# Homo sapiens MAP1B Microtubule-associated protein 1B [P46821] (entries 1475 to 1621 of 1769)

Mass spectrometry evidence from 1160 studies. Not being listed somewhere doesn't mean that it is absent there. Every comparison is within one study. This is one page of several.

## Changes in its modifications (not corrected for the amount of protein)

S2072 phosphorylation (P46821): USP7 inhibitor (4 h) vs untreated — human retinal pigment epithelial cells — 1.7× lower (n=2)
S2072 phosphorylation (P46821): 1 day vs 0 min of differentiation — human pluripotent stem cells differentiating into cerebral organoids — 1.3× higher (n=4)
S2072 phosphorylation (P46821): 4 days vs 0 min of differentiation — human pluripotent stem cells differentiating into cerebral organoids — 1.9× higher (n=4)
S2072 phosphorylation (P46821): 8 days vs 0 min of differentiation — human pluripotent stem cells differentiating into cerebral organoids — 3.7× higher (n=4)
S2074 phosphorylation (P46821): 2 µM rosiglitazone vs solvent control — differentiated human SGBS adipocytes at day 12 — 8.7× lower (n=4)
S2074 phosphorylation (P46821): differentiated adipocytes (solvent) vs preadipocytes — differentiated human SGBS adipocytes at day 12 vs human SGBS preadipocytes — 4.2× higher (n=4)
S2098 phosphorylation (P46821): 2 µM rosiglitazone vs solvent control — differentiated human SGBS adipocytes at day 12 — 3.9× lower (n=4)
S2098 phosphorylation (P46821): differentiated adipocytes (solvent) vs preadipocytes — differentiated human SGBS adipocytes at day 12 vs human SGBS preadipocytes — 3.3× higher (n=4)
S2126 phosphorylation (P46821): 10% serum (10 min) vs untreated — human cardiac myocytes (HCM) in culture — 170× higher (n=4)
S2209 phosphorylation (P46821): CT45 siRNA vs control siRNA, carboplatin — human 59M ovarian cancer cells — 2.2× higher (n=4)
S2209 phosphorylation (P46821): 10% serum (10 min) vs untreated — human cardiac myocytes (HCM) in culture — 2× lower (n=4)
S2209 phosphorylation (P46821): 10% serum (10 min) vs untreated — human HaCaT cells — 5.7× lower (n=4)
S2209 phosphorylation (P46821): 10% serum (10 min) vs untreated — human ML-1 cells — 1.6× lower (n=4)
S2209 phosphorylation (P46821): 2 µM rosiglitazone vs solvent control — differentiated human SGBS adipocytes at day 12 — 3.8× lower (n=4)
S2209 phosphorylation (P46821): differentiated adipocytes (solvent) vs preadipocytes — differentiated human SGBS adipocytes at day 12 vs human SGBS preadipocytes — 3.6× higher (n=4)
S2209 phosphorylation (P46821): 4 days vs 0 min of differentiation — human pluripotent stem cells differentiating into cerebral organoids — 1.3× higher (n=4)
S2209 phosphorylation (P46821): 8 days vs 0 min of differentiation — human pluripotent stem cells differentiating into cerebral organoids — 2× higher (n=4)
S2209 and/or S2211 phosphorylation (P46821): RICTOR shRNA vs scrambled shRNA, both not irradiated — human ACHN kidney cancer cells with RICTOR shRNA vs human ACHN kidney cancer cells with scrambled shRNA — 2.4× lower (n=4)
S2209 and/or S2211 phosphorylation (P46821): thapsigargin (1 h) vs DMSO control — human U2OS cells — 3.4× lower (n=4)
S2211 phosphorylation (P46821): CT45 siRNA vs control siRNA, carboplatin — human 59M ovarian cancer cells — 2.2× higher (n=4)
S2211 phosphorylation (P46821): vincristine vs untreated — human BE(2)-C MYCN-amplified neuroblastoma cells — 3.8× lower (n=3)
S2211 phosphorylation (P46821): 10% serum (10 min) vs untreated — human cardiac myocytes (HCM) in culture — 2× lower (n=4)
S2211 phosphorylation (P46821): 10% serum (10 min) vs untreated — human HaCaT cells — 5.7× lower (n=4)
S2211 phosphorylation (P46821): 10% serum (10 min) vs untreated — human ML-1 cells — 1.6× lower (n=4)
S2211 phosphorylation (P46821): 2 µM rosiglitazone vs solvent control — differentiated human SGBS adipocytes at day 12 — 3.8× lower (n=4)
S2211 phosphorylation (P46821): differentiated adipocytes (solvent) vs preadipocytes — differentiated human SGBS adipocytes at day 12 vs human SGBS preadipocytes — 3.5× higher (n=4)
S2211 phosphorylation (P46821): 8 days vs 0 min of differentiation — human pluripotent stem cells differentiating into cerebral organoids — 1.9× higher (n=4)
S2211 phosphorylation (P46821): additional 10% serum (10 min) vs untreated — human SU-DHL-4 cells — 31× lower (n=4)
S2211 phosphorylation (P46821): LB-100 (4 µM, 12 h) vs untreated — human SW-480 colorectal adenocarcinoma cells — 1.5× higher (n=4)
S2256 phosphorylation (P46821): okadaic acid vs untreated — human retinal pigment epithelial cells — 1.5× lower (n=3)
S2271 phosphorylation (P46821): advanced heart failure vs non-failing control — left ventricle myocardium of adult humans — 2× higher (n=8)
S2271 phosphorylation (P46821): vvDD-IL2 vaccinia virus infection vs mock — human PANC-1 pancreatic carcinoma cells — 1.5× lower (n=4)
S2271 phosphorylation (P46821): GLP-1 (100 nM) vs buffer with 10 mM glucose — human pancreatic islets from an organ donor — 31× lower (n=4)
S2271 phosphorylation (P46821): 2 µM rosiglitazone vs solvent control — differentiated human SGBS adipocytes at day 12 — quantified only in solvent (n=4)
S2271 phosphorylation (P46821): differentiated adipocytes (solvent) vs preadipocytes — differentiated human SGBS adipocytes at day 12 vs human SGBS preadipocytes — 8.3× lower (n=4)
S2271 phosphorylation (P46821): 4 days vs 0 min of differentiation — human pluripotent stem cells differentiating into cerebral organoids — 1.4× higher (n=4)
S2271 phosphorylation (P46821): 8 days vs 0 min of differentiation — human pluripotent stem cells differentiating into cerebral organoids — 2× higher (n=4)
S2271 phosphorylation (P46821): LB-100 (4 µM, 12 h) vs untreated — human SW-480 colorectal adenocarcinoma cells — 2.4× higher (n=4)
S2271 phosphorylation (P46821): 10 µM ALGERNON (72 h) vs untreated — human U251 glioblastoma cells — 1.8× higher (n=4)
S2280 phosphorylation (P46821): 1 day vs 0 min of differentiation — human pluripotent stem cells differentiating into cerebral organoids — 1.5× higher (n=4)
S2280 phosphorylation (P46821): 4 days vs 0 min of differentiation — human pluripotent stem cells differentiating into cerebral organoids — 1.8× higher (n=4)
S2280 phosphorylation (P46821): 8 days vs 0 min of differentiation — human pluripotent stem cells differentiating into cerebral organoids — 4× higher (n=4)
S2327 phosphorylation (P46821): USP7 inhibitor (2 h) vs untreated — human retinal pigment epithelial cells — 1.8× higher (n=3)
S2327 phosphorylation (P46821): USP7 inhibitor (4 h) vs untreated — human retinal pigment epithelial cells — 1.5× higher (n=2)
S2327 phosphorylation (P46821): okadaic acid vs untreated — human retinal pigment epithelial cells — 1.5× higher (n=3)
S25 phosphorylation (P46821): vincristine vs untreated — human BE(2)-C MYCN-amplified neuroblastoma cells — 2.6× higher (n=3)
S25 phosphorylation (P46821): hydrocortisone (2.75 µM, 48 h) vs vehicle — human H1944 lung adenocarcinoma cells grown after hormone deprivation — 3.7× lower (n=3)
S336 phosphorylation (P46821): vvDD-IL2 vaccinia virus infection vs mock — human PANC-1 pancreatic carcinoma cells — 2.1× higher (n=4)
S339 phosphorylation (P46821): vvDD-IL2 vaccinia virus infection vs mock — human PANC-1 pancreatic carcinoma cells — 2× higher (n=4)
S343 phosphorylation (P46821): vvDD-IL2 vaccinia virus infection vs mock — human PANC-1 pancreatic carcinoma cells — 1.7× higher (n=4)
S343 phosphorylation (P46821): kinase-dead DYRK1A(K188R)-SFB vs wild-type DYRK1A-SFB overexpression — human RPE-1 retinal pigment epithelial cells — 1.3× lower (n=4)
S343 phosphorylation (P46821): 2 µM rosiglitazone vs solvent control — differentiated human SGBS adipocytes at day 12 — 2.2× lower (n=4)
S343 phosphorylation (P46821): differentiated adipocytes (solvent) vs preadipocytes — differentiated human SGBS adipocytes at day 12 vs human SGBS preadipocytes — 6.5× higher (n=4)
S343 phosphorylation (P46821): 10 µM ALGERNON (72 h) vs untreated — human U251 glioblastoma cells — 1.6× lower (n=4)
S541 phosphorylation (P46821): monkeypox virus infection (12 h) vs mock — human foreskin fibroblast HFF-1 cells — 3.3× lower (n=5)
S541 phosphorylation (P46821): monkeypox virus infection (24 h) vs mock — human foreskin fibroblast HFF-1 cells — 7.8× lower (n=5)
S541 phosphorylation (P46821): vvDD-IL2 vaccinia virus infection vs mock — human PANC-1 pancreatic carcinoma cells — 1.5× lower (n=4)
S541 phosphorylation (P46821): USP7 inhibitor (2 h) vs untreated — human retinal pigment epithelial cells — 1.5× lower (n=3)
S541 phosphorylation (P46821): USP7 inhibitor (4 h) vs untreated — human retinal pigment epithelial cells — 1.7× lower (n=2)
S541 phosphorylation (P46821): 2 µM rosiglitazone vs solvent control — differentiated human SGBS adipocytes at day 12 — 7.5× lower (n=4)
S541 phosphorylation (P46821): differentiated adipocytes (solvent) vs preadipocytes — differentiated human SGBS adipocytes at day 12 vs human SGBS preadipocytes — 8.8× higher (n=4)
S541 phosphorylation (P46821): 1 day vs 0 min of differentiation — human pluripotent stem cells differentiating into cerebral organoids — 1.4× higher (n=4)
S541 phosphorylation (P46821): 8 days vs 0 min of differentiation — human pluripotent stem cells differentiating into cerebral organoids — 3.8× higher (n=4)
S544 phosphorylation (P46821): monkeypox virus infection (12 h) vs mock — human foreskin fibroblast HFF-1 cells — 3.1× lower (n=5)
S544 phosphorylation (P46821): okadaic acid vs untreated — human retinal pigment epithelial cells — 8.9× higher (n=3)
S544 phosphorylation (P46821): 2 µM rosiglitazone vs solvent control — differentiated human SGBS adipocytes at day 12 — quantified only in solvent (n=4)
S544 phosphorylation (P46821): 4 days vs 0 min of differentiation — human pluripotent stem cells differentiating into cerebral organoids — 2× higher (n=4)
S544 phosphorylation (P46821): 8 days vs 0 min of differentiation — human pluripotent stem cells differentiating into cerebral organoids — 3.1× higher (n=4)
S544 phosphorylation (P46821): 10 µM L41 (72 h) vs untreated — human U251 glioblastoma cells — 1.9× higher (n=4)
S561 phosphorylation (P46821): cardiac progenitor cell EVs (30 min) vs PBS — human HMEC-1 microvascular endothelial cells — 1.6× higher (n=3)
S561 phosphorylation (P46821): USP7 inhibitor (2 h) vs untreated — human retinal pigment epithelial cells — 2.2× higher (n=3)
S561 phosphorylation (P46821): USP7 inhibitor (4 h) vs untreated — human retinal pigment epithelial cells — 2× higher (n=2)
S561 phosphorylation (P46821): 2 µM rosiglitazone vs solvent control — differentiated human SGBS adipocytes at day 12 — 5.7× lower (n=4)
S561 phosphorylation (P46821): LB-100 (4 µM, 12 h) vs untreated — human SW-480 colorectal adenocarcinoma cells — 5.2× higher (n=4)
S582 phosphorylation (P46821): vvDD-IL2 vaccinia virus infection vs mock — human PANC-1 pancreatic carcinoma cells — 1.3× higher (n=4)
S609 phosphorylation (P46821): RICTOR shRNA vs scrambled shRNA, both not irradiated — human ACHN kidney cancer cells with RICTOR shRNA vs human ACHN kidney cancer cells with scrambled shRNA — 7.5× lower (n=4)
S614 phosphorylation (P46821): carboplatin vs untreated, control siRNA — human 59M ovarian cancer cells — 2.2× higher (n=4)
S614 phosphorylation (P46821): MRTX1257 (72 h) vs DMSO — human NCI-H358 lung cancer cells — 2.1× lower (n=4)
S614 phosphorylation (P46821): calcium ionophore-derived EVs (30 min) vs PBS — human HMEC-1 microvascular endothelial cells — 1.5× higher (n=3)
S614 phosphorylation (P46821): USP7 inhibitor (4 h) vs untreated — human retinal pigment epithelial cells — 1.4× lower (n=2)
S614 phosphorylation (P46821): okadaic acid vs untreated — human retinal pigment epithelial cells — 1.5× lower (n=3)
S614 phosphorylation (P46821): DYRK1B-SFB overexpression (doxycycline, 36 h) vs DYRK1B control line — human RPE1 epithelial cells — 1.6× lower (n=2)
S614 phosphorylation (P46821): DYRK1A(WT)-SFB overexpression vs parental — human RPE-1 retinal pigment epithelial cells — 1.5× lower (n=4)
S614 phosphorylation (P46821): kinase-dead DYRK1A(K188R)-SFB vs wild-type DYRK1A-SFB overexpression — human RPE-1 retinal pigment epithelial cells — 2.1× higher (n=4)
S614 phosphorylation (P46821): 2 µM rosiglitazone vs solvent control — differentiated human SGBS adipocytes at day 12 — 3.3× lower (n=4)
S614 phosphorylation (P46821): 8 days vs 0 min of differentiation — human pluripotent stem cells differentiating into cerebral organoids — 1.4× higher (n=4)
S614 phosphorylation (P46821): MRTX1257 (72 h) vs DMSO — human SW837 colorectal cancer cells — 1.5× lower (n=4)
S747 phosphorylation (P46821): CT45 siRNA vs control siRNA, untreated — human 59M ovarian cancer cells — 2.7× higher (n=4)
S747 phosphorylation (P46821): CT45 siRNA vs control siRNA, carboplatin — human 59M ovarian cancer cells — 1.6× higher (n=4)
S828 phosphorylation (P46821): Salmonella infection (30 min) vs uninfected — human HCT116 cells — 1.7× lower (n=3)
S828 phosphorylation (P46821): monkeypox virus infection (12 h) vs mock — human foreskin fibroblast HFF-1 cells — 2.6× lower (n=5)
S828 phosphorylation (P46821): okadaic acid vs untreated — human retinal pigment epithelial cells — 1.7× lower (n=3)
S828 phosphorylation (P46821): 2 µM rosiglitazone vs solvent control — differentiated human SGBS adipocytes at day 12 — 10× lower (n=4)
S828 phosphorylation (P46821): differentiated adipocytes (solvent) vs preadipocytes — differentiated human SGBS adipocytes at day 12 vs human SGBS preadipocytes — 6.4× higher (n=4)
S831 phosphorylation (P46821): hypoxia and glucose deprivation vs normoxia and glucose-replete — human 5637 bladder cancer cells — 1.9× higher (n=3)
S831 phosphorylation (P46821): CRP-XL (10 µg/ml, 5 min) vs resting — washed blood platelets from healthy adult volunteers — 1.5× lower (n=5)
S831 phosphorylation (P46821): okadaic acid vs untreated — human retinal pigment epithelial cells — 1.7× lower (n=3)
S831 phosphorylation (P46821): 2 µM rosiglitazone vs solvent control — differentiated human SGBS adipocytes at day 12 — 4.9× lower (n=4)
S831 phosphorylation (P46821): differentiated adipocytes (solvent) vs preadipocytes — differentiated human SGBS adipocytes at day 12 vs human SGBS preadipocytes — 4.2× higher (n=4)
S831 phosphorylation (P46821): 4 days vs 0 min of differentiation — human pluripotent stem cells differentiating into cerebral organoids — 2.2× higher (n=4)
S831 phosphorylation (P46821): 8 days vs 0 min of differentiation — human pluripotent stem cells differentiating into cerebral organoids — 2.7× higher (n=4)
S831 and/or S832 phosphorylation (P46821): cardiac progenitor cell EVs (30 min) vs PBS — human HMEC-1 microvascular endothelial cells — 1.6× lower (n=3)
S831 and/or S832 phosphorylation (P46821): calcium ionophore-derived EVs (30 min) vs PBS — human HMEC-1 microvascular endothelial cells — 2.1× higher (n=3)
S832 phosphorylation (P46821): hypoxia and glucose deprivation vs normoxia and glucose-replete — human 5637 bladder cancer cells — 2× higher (n=3)
S832 phosphorylation (P46821): okadaic acid vs untreated — human retinal pigment epithelial cells — 1.7× lower (n=3)
S832 phosphorylation (P46821): 2 µM rosiglitazone vs solvent control — differentiated human SGBS adipocytes at day 12 — 4.5× lower (n=4)
S832 phosphorylation (P46821): differentiated adipocytes (solvent) vs preadipocytes — differentiated human SGBS adipocytes at day 12 vs human SGBS preadipocytes — 4.3× higher (n=4)
S832 phosphorylation (P46821): 4 days vs 0 min of differentiation — human pluripotent stem cells differentiating into cerebral organoids — 2× higher (n=4)
S832 phosphorylation (P46821): 8 days vs 0 min of differentiation — human pluripotent stem cells differentiating into cerebral organoids — 2.3× higher (n=4)
S891 phosphorylation (P46821): vvDD-IL2 vaccinia virus infection vs mock — human PANC-1 pancreatic carcinoma cells — 1.6× higher (n=4)
S891 phosphorylation (P46821): USP7 inhibitor (2 h) vs untreated — human retinal pigment epithelial cells — 1.6× lower (n=3)
S891 phosphorylation (P46821): USP7 inhibitor (4 h) vs untreated — human retinal pigment epithelial cells — 1.5× lower (n=2)
S891 phosphorylation (P46821): okadaic acid vs untreated — human retinal pigment epithelial cells — 1.3× lower (n=3)
S891 phosphorylation (P46821): 2 µM rosiglitazone vs solvent control — differentiated human SGBS adipocytes at day 12 — 3.1× lower (n=4)
S891 phosphorylation (P46821): differentiated adipocytes (solvent) vs preadipocytes — differentiated human SGBS adipocytes at day 12 vs human SGBS preadipocytes — 1.8× higher (n=4)
S891 phosphorylation (P46821): 8 days vs 0 min of differentiation — human pluripotent stem cells differentiating into cerebral organoids — 2.6× higher (n=4)
S91 phosphorylation (P46821): 2 µM rosiglitazone vs solvent control — differentiated human SGBS adipocytes at day 12 — 6.8× lower (n=4)
S91 phosphorylation (P46821): differentiated adipocytes (solvent) vs preadipocytes — differentiated human SGBS adipocytes at day 12 vs human SGBS preadipocytes — 10× higher (n=4)
S91 phosphorylation (P46821): 10 µM L41 (72 h) vs untreated — human U251 glioblastoma cells — 3.8× lower (n=4)
S91 phosphorylation (P46821): 10 µM ALGERNON (72 h) vs untreated — human U251 glioblastoma cells — 2.5× lower (n=4)
S937 phosphorylation (P46821): vvDD-IL2 vaccinia virus infection vs mock — human PANC-1 pancreatic carcinoma cells — 1.4× lower (n=4)
S937 phosphorylation (P46821): 4 days vs 0 min of differentiation — human pluripotent stem cells differentiating into cerebral organoids — 2× higher (n=4)
S937 phosphorylation (P46821): 8 days vs 0 min of differentiation — human pluripotent stem cells differentiating into cerebral organoids — 3.3× higher (n=4)
S965 phosphorylation (P46821): vvDD-IL2 vaccinia virus infection vs mock — human PANC-1 pancreatic carcinoma cells — 3.7× higher (n=4)
S970 phosphorylation (P46821): SARS-CoV-2 infection (24 h) vs mock — human A549-ACE2 cells — 2.6× higher (n=3)
S970 phosphorylation (P46821): differentiated adipocytes (solvent) vs preadipocytes — differentiated human SGBS adipocytes at day 12 vs human SGBS preadipocytes — 39× higher (n=4)
S970 phosphorylation (P46821): 4 days vs 0 min of differentiation — human pluripotent stem cells differentiating into cerebral organoids — 3.8× higher (n=4)
S970 phosphorylation (P46821): 8 days vs 0 min of differentiation — human pluripotent stem cells differentiating into cerebral organoids — 8.9× higher (n=4)
S992 phosphorylation (P46821): CT45 siRNA vs control siRNA, untreated — human 59M ovarian cancer cells — 1.9× higher (n=4)
S992 phosphorylation (P46821): SARS-CoV-2 infection (24 h) vs mock — human A549-ACE2 cells — 2.6× higher (n=3)
S992 phosphorylation (P46821): hydrocortisone (2.75 µM, 48 h) vs vehicle — human H1944 lung adenocarcinoma cells grown after hormone deprivation — 3.7× lower (n=3)
S992 phosphorylation (P46821): monkeypox virus infection (24 h) vs mock — human foreskin fibroblast HFF-1 cells — 1.8× higher (n=5)
S992 phosphorylation (P46821): calcium ionophore-derived EVs (30 min) vs PBS — human HMEC-1 microvascular endothelial cells — 1.6× higher (n=3)
S992 phosphorylation (P46821): USP7 inhibitor (4 h) vs untreated — human retinal pigment epithelial cells — 1.4× lower (n=2)
S992 phosphorylation (P46821): 4 days vs 0 min of differentiation — human pluripotent stem cells differentiating into cerebral organoids — 2× higher (n=4)
S992 phosphorylation (P46821): 8 days vs 0 min of differentiation — human pluripotent stem cells differentiating into cerebral organoids — 2.5× higher (n=4)
S992 phosphorylation (P46821): LB-100 (4 µM, 12 h) vs untreated — human SW-480 colorectal adenocarcinoma cells — 1.5× higher (n=4)
S995 phosphorylation (P46821): CT45 siRNA vs control siRNA, untreated — human 59M ovarian cancer cells — 1.8× higher (n=4)
S995 phosphorylation (P46821): SARS-CoV-2 infection (24 h) vs mock — human A549-ACE2 cells — 2.7× higher (n=3)
S995 phosphorylation (P46821): hydrocortisone (2.75 µM, 48 h) vs vehicle — human H1944 lung adenocarcinoma cells grown after hormone deprivation — 2.7× lower (n=3)
S995 phosphorylation (P46821): Salmonella infection (2 h) vs uninfected — human HCT116 cells — 1.6× higher (n=3)
S995 phosphorylation (P46821): monkeypox virus infection (24 h) vs mock — human foreskin fibroblast HFF-1 cells — 1.7× higher (n=5)
S995 phosphorylation (P46821): USP7 inhibitor (4 h) vs untreated — human retinal pigment epithelial cells — 1.4× lower (n=2)
S995 phosphorylation (P46821): okadaic acid vs untreated — human retinal pigment epithelial cells — 2.4× lower (n=3)
S995 phosphorylation (P46821): differentiated adipocytes (solvent) vs preadipocytes — differentiated human SGBS adipocytes at day 12 vs human SGBS preadipocytes — 2.9× lower (n=4)
S995 phosphorylation (P46821): 4 days vs 0 min of differentiation — human pluripotent stem cells differentiating into cerebral organoids — 2.5× higher (n=4)
S995 phosphorylation (P46821): 8 days vs 0 min of differentiation — human pluripotent stem cells differentiating into cerebral organoids — 3.6× higher (n=4)